Title: Arabidopsis thaliana At1g53070 Lectin-like protein At1g53070

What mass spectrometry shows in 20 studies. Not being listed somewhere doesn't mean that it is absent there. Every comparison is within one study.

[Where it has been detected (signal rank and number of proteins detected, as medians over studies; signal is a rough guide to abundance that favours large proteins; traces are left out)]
cell suspension culture; no. 920 of 4800 (1 study)
seed; no. 860 of 1400 (3 studies, 460 to 1500)
seedling; no. 1800 of 4900 (7 studies, 1400 to 3300)
whole plant; no. 3500 of 10000 (1 study)
shoot; no. 2800 of 5300 (2 studies, 2500 to 3100)
root; no. 3700 of 6600 (5 studies, 2500 to 5100)

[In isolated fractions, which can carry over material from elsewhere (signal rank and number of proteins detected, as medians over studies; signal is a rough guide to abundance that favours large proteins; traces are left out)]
rosette, apoplast; no. 61 of 820 (1 study)
leaf apoplast, apoplastic fluid; no. 190 of 1800 (1 study)
leaf apoplast, apoplastic fluid (Arabidopsis thaliana with Albugo candida); no. 230 of 2000 (1 study)
leaf apoplast, apoplastic fluid (Arabidopsis thaliana with Albugo laibachii); no. 250 of 2000 (1 study)
seed, monosomes; no. 940 of 6300 (1 study)
seed, polysomes; no. 1000 of 5300 (1 study)

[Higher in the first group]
bpg2 mutant with heterozygous uS10c deletion vs wild type — 3-day-old Arabidopsis thaliana seedlings — 1.8x (n=3)

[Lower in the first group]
48 h white light vs 0 h (etiolated) — whole seedlings of Arabidopsis thaliana Col-0 grown 3 days in the dark — 1.6x (n=3)
72 h white light vs 0 h (etiolated) — whole seedlings of Arabidopsis thaliana Col-0 grown 3 days in the dark — 2.3x (n=3)
96 h white light vs 0 h (etiolated) — whole seedlings of Arabidopsis thaliana Col-0 grown 3 days in the dark — 2.5x (n=3)
light-grown vs dark-grown — Arabidopsis thaliana cell suspension cultures — 1.5x (n=4)